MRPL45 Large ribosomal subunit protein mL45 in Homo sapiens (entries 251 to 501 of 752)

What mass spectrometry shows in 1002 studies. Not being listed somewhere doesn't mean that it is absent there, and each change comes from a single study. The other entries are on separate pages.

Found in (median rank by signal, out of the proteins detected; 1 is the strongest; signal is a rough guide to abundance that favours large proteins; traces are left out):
A431/CCKBR cells | rank 1600 of 3500 (1 study)
H1944 cells | rank 1400 of 2700 (1 study)
imBMEP-A cells | rank 1600 of 3500 (1 study)
interventricular septum | rank 2000 of 5400 (1 study)
PLB-985 cells | rank 2100 of 5900 (1 study)
MEG-01 cells | rank 2300 of 7300 (2 studies, 2200 to 2500)
Flp-In 293 cells | rank 2400 of 7700 (1 study)
ARPE-19 cells | rank 2200 of 6600 (2 studies, 2200 to 2300)
colon goblet cells | rank 2300 of 6800 (1 study)
H9 embryonic stem cells | rank 1900 of 4600 (1 study)
143B cells | rank 1900 of 4500 (1 study)
cancer-associated fibroblasts | rank 2300 of 6700 (2 studies, 2200 to 2300)
colorectal adenoma | rank 2000 of 5200 (2 studies, 1700 to 2300)
SK-BR-3 cells | rank 1800 of 4400 (2 studies, 1300 to 2300)
anterior lens capsule | rank 2100 of 5500 (1 study)
NB1 cells | rank 2500 of 8300 (2 studies, 1500 to 3500)
jejunal mucosa | rank 2200 of 6400 (1 study)
iPSC-derived microglia | rank 2300 of 6700 (2 studies, 2100 to 2500)
SCC13 cells | rank 1800 of 4400 (1 study)
HUVEC-CS cells | rank 2100 of 5900 (1 study)
gingival fibroblasts (Homo sapiens with Human alphaherpesvirus 1) | rank 2000 of 5200 (1 study)
astrocytes | rank 1900 of 4800 (2 studies, 1600 to 2200)
brain microvascular endothelial cells | rank 2000 of 5100 (4 studies, 1700 to 2300)
differentiated neurons | rank 1600 of 3200 (1 study)
GP2d cells | rank 2200 of 6200 (1 study)
umbilical vein endothelial cells | rank 2200 of 5900 (3 studies, 1600 to 2800)
Jurkat cells | rank 2300 of 6700 (12 studies, middle half 2100 to 2500)
iPSC-derived cardiomyocyte differentiation culture | rank 1900 of 4400 (1 study)
ABC-1 cells | rank 1600 of 3300 (1 study)
HFFF-TERT fibroblasts (Homo sapiens with Human betaherpesvirus 5) | rank 2400 of 7000 (2 studies, 2200 to 2600)
H4 cells | rank 2000 of 5100 (1 study)
bone marrow plasma cells | rank 2000 of 4900 (2 studies, 1900 to 2100)
right atrium | rank 2100 of 5200 (2 studies, 1800 to 2300)
OCI-AML3 cells | rank 1900 of 4300 (3 studies, 750 to 2500)
exocrine pancreas parenchyma | rank 2200 of 5900 (1 study)
NCI-H1975 cells | rank 2100 of 5500 (2 studies, 2000 to 2300)
glioma stem cells | rank 2400 of 7000 (3 studies, 2200 to 3700)
peripheral blood leukocytes | rank 1800 of 4100 (1 study)
OPM-2 cells | rank 2600 of 8100 (1 study)
colon organoids | rank 2100 of 5400 (2 studies, 2000 to 2300)
HMC3 cells | rank 2600 of 8100 (2 studies, 2300 to 2900)
liver sinusoidal endothelial cells | rank 2400 of 6800 (1 study)
oral squamous cell carcinoma | rank 2000 of 4600 (1 study)
HaCaT cells (Homo sapiens with Human alphaherpesvirus 1) | rank 2200 of 5800 (1 study)
amniotic fluid cells | rank 1500 of 2700 (1 study)
hESC-derived organoids | rank 2500 of 7200 (1 study)
KG-1 cells | rank 2300 of 6000 (1 study)
NB4 cells | rank 2000 of 4900 (2 studies, 1800 to 2200)
HPAC cells | rank 2300 of 6100 (1 study)
QH cells | rank 1700 of 3500 (1 study)
U-87 MG cells | rank 2600 of 7900 (2 studies, 2500 to 2700)
MOLM-13 cells | rank 2000 of 4800 (4 studies, 900 to 2600)
SET-2 cells | rank 2300 of 5900 (1 study)
HepaRG cells | rank 1400 of 2200 (2 studies)
iPSC-derived midbrain dopaminergic neurons | rank 2400 of 6800 (2 studies, 2200 to 2600)
iPSC-derived neurons | rank 2400 of 6800 (6 studies, 1900 to 2700)
Ramos cells | rank 2200 of 5500 (4 studies, 1400 to 3400)
KM12 cells | rank 2400 of 6700 (1 study)
foreskin fibroblasts | rank 2100 of 5100 (2 studies, 1400 to 2800)
kidney tubular epithelial cells | rank 2800 of 9200 (1 study)
A549 cells (Homo sapiens with Severe acute respiratory syndrome coronavirus 2) | rank 2000 of 4500 (3 studies, 1400 to 2900)
HLE-B3 cells | rank 2000 of 4600 (1 study)
SEM cells | rank 2700 of 8100 (1 study)
WM239A cells | rank 2500 of 7200 (1 study)
AML cells | rank 2300 of 5800 (4 studies, 1800 to 2800)
A549-ACE2 cells (Homo sapiens with Severe acute respiratory syndrome coronavirus 2) | rank 2200 of 5700 (3 studies, 860 to 2600)
MDA-MB-231 cells | rank 2100 of 4900 (27 studies, middle half 1800 to 2500)
SD-1 cells | rank 2200 of 5700 (1 study)
HGEK-16 gingival keratinocytes (Homo sapiens with Aggregatibacter actinomycetemcomitans) | rank 1700 of 3300 (1 study)
cytotrophoblast progenitor cells | rank 1600 of 2900 (1 study)
T-ALL cells | rank 2600 of 7500 (1 study)
RMG-1 cells | rank 1500 of 2500 (1 study)
hepatic stellate cells | rank 2400 of 6400 (1 study)
breast tumor | rank 2100 of 4900 (3 studies, 860 to 2300)
Burkitt lymphoma tumor | rank 2100 of 4900 (1 study)
A549 cells (Homo sapiens with Influenza B virus) | rank 2200 of 5300 (1 study)
right ventricle myocardium | rank 1600 of 2600 (1 study)
endothelial cells | rank 1600 of 2700 (2 studies, 540 to 2600)
THP-1 macrophages (Homo sapiens with Vaccinia virus) | rank 2600 of 7200 (1 study)
NCH82 cells | rank 1500 of 2600 (1 study)
NUGC cells | rank 1400 of 2200 (1 study)
SU-DIPGXIII cells | rank 1600 of 2600 (1 study)
A549-ACE2 cells | rank 2300 of 5700 (3 studies, 810 to 2500)
IMR-32 cells | rank 1700 of 3200 (1 study)
HMy2.C1R cells | rank 2700 of 7700 (1 study)
SW1710 cells | rank 1500 of 2500 (1 study)
iPSC-derived neural cells | rank 2800 of 8300 (1 study)
SaOS-2 cells | rank 2200 of 5400 (2 studies, 2100 to 2400)
MDA-MB-468 cells | rank 2300 of 5600 (5 studies, 1900 to 2500)
HGEK-16 gingival keratinocytes (Homo sapiens with Aggregatibacter aphrophilus with Aggregatibacter actinomycetemcomitans) | rank 1800 of 3300 (1 study)
prefrontal cortex | rank 2800 of 8500 (1 study)
triple-negative breast cancer cells | rank 1500 of 2300 (1 study)
epithelial cells | rank 1600 of 2900 (1 study)
OCI-AML5 cells | rank 2400 of 5900 (1 study)
ME-1 cells | rank 2300 of 5800 (1 study)
medulloblastoma | rank 2700 of 7700 (2 studies, 2300 to 3100)
LPS141 cells | rank 2500 of 6600 (1 study)
left ventricle | rank 2200 of 5000 (5 studies, 1900 to 3000)
AMO-1 cells | rank 1900 of 3900 (2 studies, 1300 to 2600)
metastatic pancreatic ductal adenocarcinoma tumor | rank 2600 of 7000 (1 study)
Hs 578T cells | rank 2300 of 5600 (2 studies, 2200 to 2400)
HGEK-16 gingival keratinocytes | rank 1700 of 3100 (1 study)
THP-1 macrophages | rank 2200 of 4900 (7 studies, 1500 to 2800)
iPSC-derived dopaminergic neurons | rank 2900 of 8800 (1 study)
heart left ventricle | rank 2600 of 6800 (2 studies, 2100 to 3100)
UT-7 cells | rank 2400 of 5900 (1 study)
urothelial cells | rank 2700 of 7500 (1 study)
skin fibroblasts | rank 2200 of 5000 (4 studies, 1900 to 4300)
A549 cells (Homo sapiens with Human adenovirus C serotype 5) | rank 2300 of 5600 (1 study)
SW48 cells | rank 1800 of 3400 (1 study)
DAOY cells | rank 2400 of 5900 (2 studies, 2300 to 2500)
trophoblast stem cells | rank 2300 of 5200 (2 studies, 1700 to 2800)
vertebra bone marrow | rank 2300 of 5400 (1 study)
cerebral organoids | rank 2500 of 6500 (6 studies, 1700 to 3600)
UM-UC-3 cells | rank 2000 of 4100 (2 studies, 1900 to 2200)
osteoblasts | rank 2600 of 7100 (1 study)
OMM2.5 cells | rank 1800 of 3400 (1 study)
PNT1A cells | rank 2300 of 5300 (1 study)
left ventricle myocardium | rank 1700 of 2700 (2 studies, 1500 to 1800)
TT cells | rank 2900 of 8100 (1 study)
NCI-H1568 cells | rank 2700 of 7200 (1 study)
lung | rank 2700 of 7300 (2 studies, 2600 to 2800)
MCF7 and T47D cells | rank 2700 of 7400 (1 study)
ReN-derived astrocytes | rank 1500 of 2300 (1 study)
PC-3 cells | rank 2500 of 6400 (9 studies, middle half 1800 to 2900)
WPMY-1 cells | rank 1800 of 3100 (1 study)
Huh7 cells (Homo sapiens with MERS coronavirus) | rank 2600 of 6900 (1 study)
adipocytes | rank 2000 of 3700 (2 studies, 1500 to 2400)
U-937 cells | rank 2400 of 5800 (5 studies, 1400 to 2800)
RERF-LC-KJ cells | rank 1800 of 3300 (1 study)
enteroids | rank 2500 of 6300 (1 study)
HFFF-TERT fibroblasts | rank 2700 of 6900 (2 studies, 2000 to 3400)
iPSC-derived cardiac cells | rank 2700 of 6800 (1 study)
AC16 cells | rank 2600 of 6500 (2 studies, 2500 to 2700)
Panc 10.05 cells | rank 2400 of 5500 (1 study)
dermal lymphatic endothelial cells | rank 2200 of 4600 (1 study)
U1 cells (Homo sapiens with Human immunodeficiency virus 1) | rank 2600 of 6400 (1 study)
EOL-1 cells | rank 2500 of 5900 (1 study)
ovarian tumor | rank 2800 of 7300 (3 studies, 1600 to 3500)
urothelial cells (Homo sapiens with BK polyomavirus) | rank 2800 of 7500 (1 study)
Expi293F cells | rank 1900 of 3400 (1 study)
neuroepithelial stem cells | rank 1800 of 3200 (1 study)
myocardium | rank 1700 of 2800 (1 study)
aortic smooth muscle cells | rank 2400 of 5300 (1 study)
HGEK-16 gingival keratinocytes (Homo sapiens with Aggregatibacter aphrophilus) | rank 1900 of 3300 (1 study)
T cells | rank 2300 of 4800 (4 studies, 2000 to 2800)
cholangiocytes | rank 2800 of 7500 (1 study)
HCCLM3 cells | rank 2500 of 5800 (1 study)
dermal fibroblasts | rank 2500 of 5700 (5 studies, 1600 to 2900)
OE19 cells | rank 1900 of 3200 (1 study)
soleus muscle | rank 2000 of 3600 (1 study)
RS4;11 cells | rank 2500 of 5800 (1 study)
BxPC-3 cells | rank 1900 of 3400 (2 studies)
HFFF-TERT fibroblasts (Homo sapiens with Vaccinia virus) | rank 2800 of 6900 (2 studies, 1900 to 3600)
MM6 cells | rank 2500 of 5900 (1 study)
left atrium | rank 2400 of 5300 (1 study)
BJ-5ta cells | rank 2700 of 6400 (1 study)
glioblastoma cells | rank 2700 of 6400 (5 studies, 980 to 3800)
HPNE cells | rank 2300 of 4900 (1 study)
patient-derived glioblastoma cells | rank 2100 of 4100 (1 study)
DKFZ-BT40 cells | rank 2500 of 5600 (1 study)
intracellular in epithelial cells (Pseudomonas aeruginosa with Homo sapiens) | rank 2200 of 4200 (1 study)
skin organoid epidermis | rank 2800 of 7100 (1 study)
IMR-90 cells | rank 2900 of 7500 (1 study)
A549-ACE2 cells (Homo sapiens with Severe acute respiratory syndrome-related coronavirus) | rank 2500 of 5700 (1 study)
HFF-1 cells | rank 2400 of 5400 (3 studies, 2300 to 2600)
iPSC-derived macrophages | rank 2800 of 7200 (2 studies, 2700 to 2900)
brainstem organoids | rank 1800 of 3000 (1 study)
SNU-387 cells | rank 2700 of 6300 (2 studies, 2100 to 3300)
NALM-6 cells | rank 3000 of 8100 (1 study)
hematopoietic stem cells | rank 2000 of 3500 (1 study)
HBEC3-KT cells | rank 2300 of 4600 (1 study)
luminal progenitor cells | rank 2600 of 5800 (1 study)
HK-2 cells (Homo sapiens with Severe acute respiratory syndrome coronavirus 2) | rank 2200 of 4300 (1 study)
DKFZ-BT66 cells | rank 2600 of 5700 (1 study)
mammary xenograft tumor (Homo sapiens with Mus musculus) | rank 3100 of 8100 (1 study)
keratinocytes | rank 2200 of 4200 (5 studies, 1600 to 2700)
epidermis of skin equivalent | rank 2100 of 3700 (1 study)
HPAF-II cells | rank 2400 of 4900 (1 study)
kidney | rank 2100 of 3900 (5 studies, 1200 to 2700)
HEL92.1.7 cells | rank 2600 of 5800 (1 study)
LNCaP AI cells | rank 2800 of 6700 (1 study)
Capan-2 cells | rank 2400 of 4900 (1 study)
H1792 cells | rank 1800 of 2900 (1 study)
SK-HEP-1 cells | rank 2100 of 3600 (1 study)
kidney tubulointerstitium | rank 2800 of 6800 (1 study)
peripheral blood AML blasts | rank 2600 of 5500 (1 study)
OKF6/TERT1 cells | rank 2200 of 4100 (1 study)
HEK293T cells (Homo sapiens with Severe acute respiratory syndrome coronavirus 2) | rank 2500 of 5200 (1 study)
1321N1 cells | rank 3600 of 11000 (1 study)
colon | rank 2300 of 4400 (3 studies, 1700 to 3100)
diffuse intrinsic pontine glioma cells | rank 2000 of 3300 (1 study)
urothelial tumoroids | rank 2100 of 3800 (1 study)
Caki-1 cells | rank 2000 of 3400 (1 study)
Caki-2 cells | rank 2000 of 3300 (1 study)
neuroblastoma cells | rank 2100 of 3800 (1 study)
intestinal organoid monolayers (Homo sapiens with microbial community) | rank 2800 of 6300 (1 study)
peripheral blood leukemia cells | rank 2600 of 5600 (3 studies, 2300 to 2600)
Caco-2 cells | rank 2500 of 5200 (5 studies, 1200 to 3800)
AsPC-1 cells | rank 2500 of 5300 (2 studies, 1700 to 3400)
PL-21 cells | rank 2600 of 5700 (1 study)
Mono-Mac-6 cells | rank 2700 of 6000 (1 study)
differentiated neural progenitor cells | rank 2700 of 5900 (1 study)
OCI-AML2 cells | rank 2500 of 5200 (2 studies, 2300 to 2800)
TIG-3 cells | rank 2900 of 6700 (1 study)
ACHN cells | rank 2100 of 3400 (1 study)
BT-20 cells | rank 2700 of 6000 (2 studies, 2600 to 2800)
right atrial appendage | rank 2200 of 3900 (1 study)
SKM-1 cells | rank 2700 of 6000 (1 study)
meibomian gland carcinoma cells | rank 2200 of 3800 (1 study)
memory T cells | rank 2600 of 5500 (1 study)
Kasumi-1 cells | rank 2600 of 5200 (2 studies, 2100 to 3000)
podocytes | rank 1900 of 2900 (1 study)
SNU-423 cells | rank 2900 of 6600 (1 study)
primary hepatocytes | rank 2600 of 5400 (2 studies, 2500 to 2700)
HFFF-TERT fibroblasts (Homo sapiens with human cytomegalovirus) | rank 2700 of 5800 (1 study)
esophagus | rank 2800 of 5900 (2 studies)
KG-1a cells | rank 2800 of 6000 (1 study)
pelvis bone marrow | rank 2700 of 5500 (1 study)
DLD-1 cells | rank 2500 of 4600 (7 studies, 1600 to 2900)
BT40 cells | rank 2500 of 4600 (1 study)
pancreatic neuroendocrine neoplasm | rank 3000 of 7000 (1 study)
patient-derived tumoroids | rank 3000 of 6600 (1 study)
C-28/I2 cells | rank 2300 of 3800 (1 study)
retinal pigment epithelium | rank 3100 of 7100 (1 study)
LGG275 astrocytoma cells | rank 2700 of 5300 (1 study)
ML-2 cells | rank 2800 of 5800 (1 study)
MOLT-16 cells | rank 2100 of 3400 (1 study)
H226 cells | rank 2100 of 3100 (1 study)
renal proximal tubular epithelial cells (Homo sapiens with BK polyomavirus) | rank 3200 of 7500 (1 study)
MDA-MB-231-LM2 cells | rank 2800 of 5600 (1 study)
EGI-1 cells | rank 2800 of 5800 (1 study)
renal proximal tubular epithelial cells | rank 3200 of 7500 (1 study)
kidney cortex | rank 2900 of 6200 (1 study)
GAMG cells | rank 3100 of 7000 (2 studies, 2000 to 4200)
liver | rank 2700 of 5300 (9 studies, middle half 2500 to 3300)
iPSC-derived myoblasts | rank 2800 of 5700 (1 study)
telencephalic organoids | rank 2900 of 5900 (1 study)
KARPAS-45 cells | rank 2200 of 3400 (1 study)
glioblastoma primary cells | rank 2100 of 3200 (1 study)
iPSC-derived astrocytes (Homo sapiens with JC polyomavirus) | rank 3200 of 7600 (1 study)
pancreatic stroma | rank 2700 of 5300 (1 study)
hepatocyte-like cells | rank 2100 of 3300 (1 study)
bone marrow mesenchymal stem cells | rank 2400 of 4000 (3 studies, 1100 to 2500)
mature monocyte-derived dendritic cells (Homo sapiens with human herpesvirus 2) | rank 2300 of 3800 (1 study)
lung microvascular endothelial cells | rank 2500 of 4600 (1 study)
organotypic epidermis | rank 3100 of 6700 (1 study)
vertebra | rank 2800 of 5700 (1 study)
blood platelets | rank 2400 of 4100 (1 study)
hepatocyte spheroids | rank 2100 of 3100 (1 study)
2102Ep cells | rank 2100 of 3200 (1 study)